**ANO10 (Anoctamin), Felis catus [A0ABI7WDH8]**

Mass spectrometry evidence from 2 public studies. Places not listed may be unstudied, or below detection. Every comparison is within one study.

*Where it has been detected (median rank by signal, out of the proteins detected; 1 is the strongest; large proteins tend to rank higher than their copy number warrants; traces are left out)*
* renal cortex — #1100 of 2600 (1 study)
* renal medulla — #1500 of 2400 (1 study)
* oocytes — #1800 of 3200 (1 study)